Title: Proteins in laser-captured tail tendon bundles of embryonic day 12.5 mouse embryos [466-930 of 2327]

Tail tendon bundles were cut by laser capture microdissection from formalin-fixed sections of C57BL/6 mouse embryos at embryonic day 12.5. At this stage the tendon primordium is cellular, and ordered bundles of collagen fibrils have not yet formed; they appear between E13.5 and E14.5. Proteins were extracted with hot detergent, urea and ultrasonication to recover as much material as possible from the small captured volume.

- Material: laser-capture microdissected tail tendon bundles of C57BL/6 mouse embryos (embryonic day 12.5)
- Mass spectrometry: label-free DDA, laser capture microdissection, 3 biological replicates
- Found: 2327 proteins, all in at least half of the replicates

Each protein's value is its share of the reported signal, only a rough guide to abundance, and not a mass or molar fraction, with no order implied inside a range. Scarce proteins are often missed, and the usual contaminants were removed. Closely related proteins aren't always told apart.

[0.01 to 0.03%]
- Aars1
- Abce1
- Acadl
- Acat1
- Acat2
- Acin1
- Acp1
- Actl6a
- Actr2
- Actr3
- Add1
- Adh5
- Adprh
- Afg2a/Katnal2
- Ahnak
- Ahsa1
- Aimp1
- Akr1a1
- Akr1b1
- Anp32e
- Anxa5
- Ap1b1
- Ap1g1
- Ap2a1
- Ap2a2
- Apex1
- Api5
- Arcn1
- Arf4
- Arg1
- Arhgef2
- Arid1a
- Arpc1a
- Arpc3
- Atp1a1
- Atp5f1c
- Atp5me
- Atp5mf
- Atp5pd
- Atp5pf
- Atp5po
- Atp6v1a
- Atxn10
- Bag6
- Basp1
- Baz1b
- Bsg
- Btf3
- Bub3
- Bzw2
- Cab39
- Cand2
- Cap1
- Capza1
- Carm1
- Casp3
- Cat
- Cbr1
- Cbx5
- Ccar2
- Cdc37
- Cdkn1c
- Cdv3
- Chtop
- Ckap5
- Clic1
- Clic4
- Clta
- Cnot1
- Copg1
- Cops4
- Coro1c
- Cotl1
- Cox4i1
- Cox5a
- Cox6c
- Cpne1
- Cpsf6
- Crabp2
- Crnkl1
- Ctbp1
- Ctbp2
- Ctnna1
- Ctnnb1
- Ctps1
- Cul1
- Cul4b
- Cux1
- Cyb5r3
- Cyc1
- Cycs
- Cyfip1
- Dad1
- Dctn1
- Dctn2
- Ddx1
- Ddx19a
- Ddx21
- Ddx23
- Ddx3y
- Ddx46
- Dld
- Dlst
- Dnaja1
- Dnajc7
- Dnm2
- Dnmt3a
- Dnpep
- Dock7
- Dpp3
- Dpysl4
- Dpysl5
- Dstn
- Dync1i2
- Dync1li1
- Ebf3
- Echs1
- Ehd1/Ehd3
- Eif2a
- Eif3d
- Eif3h
- Eif3j1/Eif3j2
- Eif3m
- Eif4b
- Eif4e
- Eif4g2
- Eif5
- Eif5b
- Elob
- Elp2
- Elp3
- Emd
- Epb41l2
- Erh
- Erp44
- Esd
- Etf1
- Etfa
- Etfb
- Ewsr1
- Farsa
- Farsb
- Fbl
- Fbn2
- Fdps
- Fen1
- Fh
- Fkbp1a
- Focad
- Ftl1
- Fubp3
- Fxr1
- Galk1
- Gars1
- Gart
- Gdi1
- Gfpt1
- Glg1
- Glrx3
- Glud1
- Gnas
- Gnb1
- Gnb2/Gnb4
- Gps1
- Grb10
- Grb2
- Gsn
- Gspt1/Gspt2
- Gstm5
- H1-0
- H1f10
- Hadhb
- Hars1
- Hat1
- Hcfc1
- Hdac1
- Hdlbp
- Hint1
- Hip1
- Hmgb2
- Hmgb3
- Hmgcs1
- Hnrnpdl
- Hnrnph3
- Hnrnpll
- Hp1bp3
- Hsd17b10
- Hsd17b4
- Hspb1
- Hspg2
- Idh3a
- Igf2bp2
- Immt
- Ipo4
- Ipo7
- Ipo9
- Itgb1
- Kctd12
- Kif5b
- Kpna2
- Lars1
- Lasp1
- Lbr
- Lgals1
- Lima1
- Lman1
- Lman2
- Lmnb2
- Lrp1
- Lrrc47
- Lta4h
- Luc7l2
- Macf1
- Maged2
- Magoh/Magohb
- Manf
- Mapre1
- Mars1
- Mlec
- Mpp2
- Msh2
- Msh6
- Mta2
- Mtap
- Myef2
- Myl1
- Myl4
- Myl6
- Myl6b
- Naa15
- Napa
- Ncapd2
- Ncbp1
- Ndufa4
- Ndufs1
- Ndufs2
- Nmral1
- Nop56
- Nop58
- Nsf
- Nucb1
- Nudt21
- Nup155
- Nup205
- Nup93
- Oat
- Ogdh
- Ola1
- Otub1
- P4ha1
- Pabpc4
- Pafah1b1
- Pafah1b3
- Pdap1
- Pdcd5
- Pds5b
- Pgls
- Pgm1
- Pgrmc1
- Phf14
- Pin1
- Pls3
- Plxnb2
- Polr2b
- Ppa1
- Ppid
- Ppp1ca
- Ppp2ca/Ppp2cb
- Ppp2r2a
- Prep
- Prkaca/Prkacb
- Prkar1a
- Prkcsh
- Prmt5
- Prpf6
- Prps1/Prps2
- Psip1
- Psma2
- Psmb2
- Psmb3
- Psmb4
- Psmc1
- Psmc3
- Psmd12
- Psmd14
- Psmd4
- Psmd5
- Psmd7
- Psmd8
- Psme1
- Psme3
- Psme3ip1
- Ptges3
- Ptma
- Puf60
- Pygb
- Qki
- Rab14
- Rab18
- Rab1b
- Rab2a/Rab2b
- Rab5c
- Rab7a
- Rad23b
- Rangap1
- Rap1b/Rap1a
- Rbbp7
- Rbm25
- Rbm39
- Rbm8a
- Rbp1
- Rdx
- Rhoa/Rhoc
- Rpa1
- Rpl17
- Rpl23
- Rpl26
- Rpl28
- Rpl32
- Rpl36
- Rpl38
- Rpn2
- Rps23
- Rps27
- Rps6ka3
- Rtcb
- Rtn4
- RTRAF
- Sae1
- Samhd1
- Sar1b/Sar1a
- Sars1
- Sart3
- Scrn1
- Sdhb
- Sec22b
- Sec23a
- Sec31a
- Sec61a1/Sec61a2
- Sec61b
- Serpinb3d
- Sf1
- Sf3a3
- Sfn
- Smarca4
- Smarcc1
- Smc1a
- Smc3
- Smc4
- Smu1
- Snrnp40
- Snrnp70
- Snrpa1
- Snrpd1
- Snrpe
- Snrpg
- Snrpn/Snrpb
- Snu13
- Snx1
- Snx2
- Snx6
- Srp68
- Srrt
- Srsf10
- Srsf3
- Srsf6
- Ssb
- Ssrp1
- Stmn2
- Stt3a
- Sumo2/Sumo3
- Tagln2
- Taldo1
- Tars1
- Tbl1x/Tbl1xr1
- Tcea1
- Tcerg1
- Tfrc
- Thop1
- Tmed10
- Tmsb10
- Tnpo1
- Top1
- Top2a
- Tpm3-rs7
- Tpp2
- Trap1
- Trim33
- Tsn
- Tubb6
- Txlna
- Txndc5
- Txnl1
- Txnrd1
- U2af1
- U2af2
- Uba2
- Uba6
- Ubap2l
- Ube2d3/Ube2d2b/Ube2d2
- Ube2i
- Ube2m
- Ube2v1
- Unc45b
- Upf1
- Uqcrc1
- Uso1
- Usp14
- Usp5
- Usp9x
- Vcan
- Vdac3
- Vps35
- Wdr1
- Xpo5
- Yars1

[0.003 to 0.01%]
- Aco1
- Alb
- Aldh7a1
- Arl3
- Blmh
- Btf3l4
- C1qbp
- Celf1
- Clasp1
- Clint1
- Col6a3
- Cope
- Crk
- Dek
- Dhfr
- Edc4
- Eif1b/Eif1
- Eif3g
- Enah
- Eno3
- Glod4
- Hk1
- Hnrnpul2
- Khdrbs1
- Myh8
- Nars1
- Nrdc
- Ogt
- Pfas
- Pfdn2
- Pfkm
- Plaa
- Pnn
- Rab10
- Ranbp2
- Rprd1b
- Safb
- Skp1
- Slc3a2
- Smarcb1
- Srm
- Thoc5
- Tial1
- Tm9sf2
- Tnnt2
- Tpd52l2
- Uggt1
- Umps
- Usp47